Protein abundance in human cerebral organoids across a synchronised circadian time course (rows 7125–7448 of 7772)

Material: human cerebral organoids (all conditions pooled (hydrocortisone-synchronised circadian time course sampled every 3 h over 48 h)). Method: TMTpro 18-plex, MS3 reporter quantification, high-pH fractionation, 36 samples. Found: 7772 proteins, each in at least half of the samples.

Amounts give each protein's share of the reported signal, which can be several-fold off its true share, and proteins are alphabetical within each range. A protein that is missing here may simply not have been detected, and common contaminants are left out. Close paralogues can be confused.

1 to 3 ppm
Mth938 domain-containing protein (AAMDC); Ferroptosis suppressor protein 1 (AIFM2); UDP-GlcNAc:betaGal beta-1,3-N-acetylglucosaminyltransferase 9 (B3GNT9); Bromodomain and WD repeat-containing protein 1 (BRWD1); Cytoplasmic tRNA 2-thiolation protein 1 (CTU1); N-acetylglucosamine-1-phosphotransferase subunits alpha/beta (GNPTAB); Kinesin-like protein KIF20A (KIF20A); Melanoma-associated antigen E1 (MAGEE1); Myoglobin (MB); Neuronal PAS domain-containing protein 3 (NPAS3); PABIR family member 2 (PABIR2); R3H domain-containing protein 1 (R3HDM1); Protein Tob2 (TOB2); Tubulinyl-Tyr carboxypeptidase 1 (VASH1); Zinc finger and BTB domain-containing protein 11 (ZBTB11); Zinc finger protein 8 (ZNF8).

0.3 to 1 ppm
Protein ABHD15 (ABHD15); (Lyso)-N-acylphosphatidylethanolamine lipase (ABHD4); Actin-binding LIM protein 2 (ABLIM2); Ankyrin repeat- and BTB/POZ domain-containing protein 3 (ABTB3); Actin maturation protease (ACTMAP); Adenylate cyclase type 2 (ADCY2); Adhesion G protein-coupled receptor B2 (ADGRB2); Adipose-secreted signaling protein (ADISSP); Apical junction component 1 homolog (AJM1); A-kinase anchor protein 11 (AKAP11); Anaphase-promoting complex subunit 16 (ANAPC16); Ankyrin repeat domain-containing protein 12 (ANKRD12); Amyloid-beta A4 precursor protein-binding family A member 3 (APBA3); Amyloid beta precursor protein binding family B member 2 (APBB2); Rho GTPase-activating protein 42 (ARHGAP42); Rho guanine nucleotide exchange factor 10-like protein (ARHGEF10L); Rho guanine nucleotide exchange factor 16 (ARHGEF16); Rho guanine nucleotide exchange factor 37 (ARHGEF37); AT-rich interactive domain-containing protein 3A (ARID3A); AT-rich interactive domain-containing protein 4A (ARID4A); Armadillo repeat-containing protein 3 (ARMC3); Achaete-scute homolog 1 (ASCL1); Autophagy-related protein 13 (ATG13); Phospholipid-transporting ATPase IF (ATP11B); Autism susceptibility gene 2 protein (AUTS2).
5-azacytidine-induced protein 2 (AZI2); Beta-1,4-galactosyltransferase 7 (B4GALT7); Bromo adjacent homology domain-containing 1 protein (BAHD1); Bublin coiled-coil protein (BBLN); Breast cancer anti-estrogen resistance protein 3 (BCAR3); Cholinesterase (BCHE); Peregrin (BRPF1); C2 calcium-dependent domain-containing protein 4C (C2CD4C); Carbonic anhydrase 5B, mitochondrial (CA5B); Voltage-dependent T-type calcium channel subunit alpha-1H (CACNA1H); Voltage-dependent calcium channel gamma-4 subunit (CACNG4); Caspase recruitment domain-containing protein 10 (CARD10); Caspase-9 (CASP9); Coiled-coil domain-containing protein 167 (CCDC167); Coiled-coil domain-containing protein 184 (CCDC184); Coiled-coil domain-containing protein 92 (CCDC92); G1/S-specific cyclin-D2 (CCND2); Cyclin-H (CCNH); Cyclin-Y-like protein 1 (CCNYL1); Centriole, cilia and spindle-associated protein (CCSAP); Cadherin-8 (CDH8); Cyclin-dependent kinase 20 (CDK20); Cyclin-dependent kinase inhibitor 1C (CDKN1C); Centrosomal protein of 192 kDa (CEP192); Chromatin assembly factor 1 subunit A (CHAF1A).
Coiled-coil-helix-coiled-coil-helix domain-containing protein 7 (CHCHD7); Chromodomain-helicase-DNA-binding protein 5 (CHD5); Carbohydrate sulfotransferase 6 (CHST6); Contactin-associated protein-like 3 (CNTNAP3/CNTNAP3B); Collagen alpha-1(XVI) chain (COL16A1); Collagen alpha-1(XXII) chain (COL22A1); Coordinator of PRMT5 and differentiation stimulator (COPRS); Cytochrome c oxidase assembly protein COX16 homolog, mitochondrial (COX16); Cytochrome c oxidase assembly protein COX20, mitochondrial (COX20); Complexin-1 (CPLX1); Dapper homolog 3 (DACT3); Protein dispatched homolog 2 (DISP2); Disks large-associated protein 1 (DLGAP1); DnaJ homolog subfamily B member 14 (DNAJB14); DnaJ homolog subfamily C member 14 (DNAJC14); DnaJ homolog subfamily C member 30, mitochondrial (DNAJC30); DNL-type zinc finger protein (DNLZ); Dynamin-binding protein (DNMBP); Dedicator of cytokinesis protein 3 (DOCK3); Histone-lysine N-methyltransferase, H3 lysine-79 specific (DOT1L); Diphthine methyltransferase (DPH7); Probable C-mannosyltransferase DPY19L4 (DPY19L4); Draxin (DRAXIN); Dual serine/threonine and tyrosine protein kinase (DSTYK); RNA/RNP complex-1-interacting phosphatase (DUSP11).
Transcription factor E2F4 (E2F4); E2F-associated phosphoprotein (EAPP); EH domain-binding protein 1-like protein 1 (EHBP1L1); ER membrane protein complex subunit 6 (EMC6); Homeobox protein EMX2 (EMX2); Band 4.1-like protein 4B (EPB41L4B); Epithelial cell adhesion molecule (EPCAM); Estrogen-related receptor gamma (ESRRG); Ethanolamine kinase 2 (ETNK2); Exosome complex component RRP40 (EXOSC3); Protein FAM53C (FAM53C); Fibulin-5 (FBLN5); F-box/LRR-repeat protein 19 (FBXL19); F-BAR and double SH3 domains protein 1 (FCHSD1); Fibroblast growth factor receptor 1 (FGFR1); FGGY carbohydrate kinase domain-containing protein (FGGY); Flavin-containing monooxygenase 1 (FMO1); Folliculin-interacting protein 1 (FNIP1); FRAS1-related extracellular matrix protein 1 (FREM1); Fibrinogen silencer-binding protein (FSBP); Phospholemman (FXYD1); GA-binding protein subunit beta-1 (GABPB1); Guanine deaminase (GDA); Gametogenetin-binding protein 2 (GGNBP2); Glutamate receptor ionotropic, NMDA 1 (GRIN1).
General transcription factor II-I repeat domain-containing protein 1 (GTF2IRD1); HAUS augmin-like complex subunit 6 (HAUS6); Homocysteine-responsive endoplasmic reticulum-resident ubiquitin-like domain member 1 protein (HERPUD1); Homeodomain-interacting protein kinase 3 (HIPK3); Heat shock factor-binding protein 1 (HSBP1); Heat shock 70 kDa protein 1-like (HSPA1L); Immunoglobulin superfamily member 10 (IGSF10); Protein ILRUN (ILRUN); Inner centromere protein (INCENP); Insulin receptor (INSR); Integrator complex subunit 12 (INTS12); IQ motif and SEC7 domain-containing protein 3 (IQSEC3); Insulin receptor substrate 4 (IRS4); Inositol-trisphosphate 3-kinase C (ITPKC); Protein jagged-1 (JAG1); KN motif and ankyrin repeat domain-containing protein 2 (KANK2); Katanin p60 ATPase-containing subunit A1 (KATNA1); Kelch repeat and BTB domain-containing protein 7 (KBTBD7); BTB/POZ domain-containing protein KCTD15 (KCTD15); BTB/POZ domain-containing protein KCTD8 (KCTD8); Lysine-specific demethylase 2B (KDM2B); Kinesin-like protein KIF26B (KIF26B); Histone-lysine N-methyltransferase 2B (KMT2B); Kinase non-catalytic C-lobe domain-containing protein 1 (KNDC1); Lipid droplet assembly factor 1 (LDAF1).
LIM domain-binding protein 2 (LDB2); Leucine-rich repeat LGI family member 2 (LGI2); Legumain (LGMN); LIM domain kinase 2 (LIMK2); Protein lin-28 homolog B (LIN28B); LIM domain only protein 7 (LMO7); Leiomodin-1 (LMOD1); Latent-transforming growth factor beta-binding protein 2 (LTBP2); Latent-transforming growth factor beta-binding protein 3 (LTBP3); Mitogen-activated protein kinase kinase kinase 4 (MAP3K4); C-Jun-amino-terminal kinase-interacting protein 1 (MAPK8IP1); Nucleotidyltransferase MB21D2 (MB21D2); Colorectal mutant cancer protein (MCC); Mediator of RNA polymerase II transcription subunit 26 (MED26); Mediator of RNA polymerase II transcription subunit 7 (MED7); Myocyte-specific enhancer factor 2D (MEF2D); RNA-binding E3 ubiquitin-protein ligase MEX3C (MEX3C); Alpha-1,3-mannosyl-glycoprotein 4-beta-N-acetylglucosaminyltransferase B (MGAT4B); MICAL-like protein 2 (MICALL2); Uncharacterized protein MISP3 (MISP3); Multiple myeloma tumor-associated protein 2 (MMTAG2); Small ribosomal subunit protein mS40 (MRPS18B); MSL complex subunit 3 (MSL3); Phosphatidylinositol-3-phosphate phosphatase MTMR7 (MTMR7); Myeloid differentiation primary response protein MyD88 (MYD88).
NEDD4-binding protein 3 (N4BP3); N-alpha-acetyltransferase 20 (NAA20); N-alpha-acetyltransferase 40 (NAA40); Neuron navigator 3 (NAV3); NFATC2-interacting protein (NFATC2IP); Nuclear factor interleukin-3-regulated protein (NFIL3); Atrial natriuretic peptide receptor 3 (NPR3); COUP transcription factor 1 (NR2F1); 28S rRNA (cytosine-C(5))-methyltransferase (NSUN5); Out at first protein homolog (OAF); Outer dynein arm-docking complex subunit 4 (ODAD4); Olfactomedin-like protein 2A (OLFML2A); ORM1-like protein 1 (ORMDL1/ORMDL2); Proton-activated chloride channel (PACC1); Platelet-activating factor acetylhydrolase 2, cytoplasmic (PAFAH2); PAXIP1-associated glutamate-rich protein 1 (PAGR1); Serine/threonine-protein kinase PAK 6 (PAK6); Peroxisomal N(1)-acetyl-spermine/spermidine oxidase (PAOX); Protocadherin-8 (PCDH8); Protocadherin alpha-7 (PCDHA7/PCDHA4/PCDHA9/…); Programmed cell death protein 2 (PDCD2); cGMP-specific 3',5'-cyclic phosphodiesterase (PDE5A); E3 ubiquitin-protein ligase PDZRN3 (PDZRN3); Period circadian protein homolog 1 (PER1); Phosphatase and actin regulator 3 (PHACTR3).
Phagosome assembly factor 1 (PHAF1); Membrane-associated phosphatidylinositol transfer protein 2 (PITPNM2); E3 ubiquitin-protein ligase Praja-2 (PJA2); Pleckstrin homology domain-containing family A member 1 (PLEKHA1); Pleckstrin homology domain-containing family B member 2 (PLEKHB2); Polyisoprenoid diphosphate/phosphate phosphohydrolase PLPP6 (PLPP6); Phospholipid phosphatase-related protein type 4 (PLPPR4); Phospholipid scramblase 4 (PLSCR4); Plexin-B3 (PLXNB3); DNA-directed RNA polymerase III subunit RPC4 (POLR3D); Liprin-alpha-4 (PPFIA4); Protein phosphatase 1 regulatory subunit 16A (PPP1R16A); Inactive tyrosine-protein kinase PRAG1 (PRAG1); cAMP-dependent protein kinase type I-beta regulatory subunit (PRKAR1B); Serine/threonine-protein kinase D3 (PRKD3); Major prion protein (PRNP); Mitochondrial ribonuclease P catalytic subunit (PRORP); Serine protease 56 (PRSS56); Phosphatidylglycerophosphatase and protein-tyrosine phosphatase 1 (PTPMT1); Pygopus homolog 2 (PYGO2); Coiled-coil domain-containing protein R3HCC1L (R3HCC1L); Rab-3A-interacting protein (RAB3IP); Cell cycle checkpoint control protein RAD9A (RAD9A); RPA-related protein RADX (RADX); Ras-specific guanine nucleotide-releasing factor RalGPS1 (RALGPS1).
Ras association domain-containing protein 8 (RASSF8); Roquin-1 (RC3H1); DNA-binding protein RFX7 (RFX7); Regulator of G-protein signaling 3 (RGS3); Guanine nucleotide exchange factor subunit RIC1 (RIC1); Serine/threonine-protein kinase RIO2 (RIOK2); E3 ubiquitin-protein ligase RNF126 (RNF126); E3 ubiquitin-protein ligase RNF185 (RNF185); Renalase (RNLS); Putative RNA polymerase II subunit B1 CTD phosphatase RPAP2 (RPAP2); Large ribosomal subunit protein eL42 (RPL36A); Ribosomal protein S6 kinase delta-1 (RPS6KC1); DNA-binding protein SATB1 (SATB1); Sodium channel protein type 3 subunit alpha (SCN3A); Selenocysteine insertion sequence-binding protein 2 (SECISBP2); Selenocysteine insertion sequence-binding protein 2-like (SECISBP2L); Semaphorin-3A (SEMA3A); Semaphorin-6A (SEMA6A); Seizure 6-like protein (SEZ6L); Epsilon-sarcoglycan (SGCE); SH2 domain-containing adapter protein B (SHB); Monocarboxylate transporter 7 (SLC16A6); Reduced folate transporter (SLC19A1); Mitochondrial basic amino acids transporter (SLC25A29); Solute carrier family 26 member 6 (SLC26A6).
Solute carrier family 28 member 3 (SLC28A3); Proton myo-inositol cotransporter (SLC2A13); Solute carrier family 35 member C2 (SLC35C2); Sodium-coupled neutral amino acid transporter 7 (SLC38A7); Probable RNA polymerase II nuclear localization protein SLC7A6OS (SLC7A6OS); Protein SLX4IP (SLX4IP); Mothers against decapentaplegic homolog 3 (SMAD3); Small integral membrane protein 18 (SMIM18); Sp110 nuclear body protein (SP110); Transcription factor Sp4 (SP4); SPARC-like protein 1 (SPARCL1); Spindlin interactor and repressor of chromatin-binding protein (SPINDOC); Protein sprouty homolog 1 (SPRY1); Protein sprouty homolog 4 (SPRY4); Serine/arginine repetitive matrix protein 3 (SRRM3); Serine/arginine repetitive matrix protein 4 (SRRM4); Sulfiredoxin-1 (SRXN1); Afadin- and alpha-actinin-binding protein (SSX2IP); Formylglycine-generating enzyme (SUMF1); Small vasohibin-binding protein (SVBP); Nesprin-3 (SYNE3); Ras/Rap GTPase-activating protein SynGAP (SYNGAP1); Transforming acidic coiled-coil-containing protein 3 (TACC3); TBC1 domain family member 25 (TBC1D25); TBC1 domain family member 4 (TBC1D4).
TANK-binding kinase 1-binding protein 1 (TBKBP1); Transforming growth factor beta receptor type 3 (TGFBR3); Tolloid-like protein 1 (TLL1); Transmembrane protein 102 (TMEM102); Transmembrane protein 132C (TMEM132C); Transmembrane protein 237 (TMEM237); Transmembrane protein 25 (TMEM25); Transmembrane protein 268 (TMEM268); Osmosensitive cation channel TMEM63C (TMEM63C); Thiol S-methyltransferase TMT1B (TMT1B); BTB/POZ domain-containing adapter for CUL3-mediated RhoA degradation protein 2 (TNFAIP1); Trinucleotide repeat-containing gene 6A protein (TNRC6A); E3 ubiquitin-protein ligase Topors (TOPORS); Tumor necrosis factor receptor type 1-associated DEATH domain protein (TRADD); E3 ubiquitin-protein ligase TRIM47 (TRIM47); tRNA:m(4)X modification enzyme TRM13 homolog (TRMT13); Transient receptor potential cation channel subfamily M member 4 (TRPM4); Thiosulfate sulfurtransferase/rhodanese-like domain-containing protein 2 (TSTD2); Tetratricopeptide repeat protein 14 (TTC14); E3 ubiquitin-protein ligase TTC3 (TTC3); Non-receptor tyrosine-protein kinase TYK2 (TYK2); Ubiquitin-conjugating enzyme E2 B (UBE2B); Ubinuclein-1 (UBN1); Serine/threonine-protein kinase ULK3 (ULK3); Ubiquitin carboxyl-terminal hydrolase 16 (USP16).
Ubiquitin carboxyl-terminal hydrolase 31 (USP31); Ubiquitin carboxyl-terminal hydrolase 42 (USP42); UV-stimulated scaffold protein A (UVSSA); Transcription cofactor vestigial-like protein 4 (VGLL4); von Willebrand factor A domain-containing protein 5B1 (VWA5B1); tRNA (guanine-N(7)-)-methyltransferase non-catalytic subunit WDR4 (WDR4); XK-related protein 7 (XKR7); Exportin-6 (XPO6); Xylosyltransferase 2 (XYLT2); Zinc finger and BTB domain-containing protein 38 (ZBTB38); Zinc finger CCCH domain-containing protein 3 (ZC3H3); Palmitoyltransferase ZDHHC18 (ZDHHC18); AN1-type zinc finger protein 3 (ZFAND3); Zinc finger protein 62 homolog (ZFP62); Zinc finger protein 64 (ZFP64); E3 ubiquitin-protein ligase ZFP91 (ZFP91); Zinc fingers and homeoboxes protein 2 (ZHX2); Zinc finger protein with KRAB and SCAN domains 4 (ZKSCAN4); Zinc finger matrin-type protein 3 (ZMAT3); Zinc finger MYND domain-containing protein 10 (ZMYND10); Zinc finger protein 174 (ZNF174); Zinc finger protein 189 (ZNF189); Zinc finger protein 329 (ZNF329); Zinc finger protein 358 (ZNF358); Zinc finger protein 444 (ZNF444).
Zinc finger protein 593 (ZNF593); Zinc finger protein 608 (ZNF608); Zinc finger protein 639 (ZNF639); Zinc finger protein 660 (ZNF660); Zinc finger protein 746 (ZNF746/ZNF783/ZNF212); Zinc finger protein 777 (ZNF777); U2 small nuclear ribonucleoprotein auxiliary factor 35 kDa subunit-related protein 2 (ZRSR2); Zinc finger protein ZXDC (ZXDC).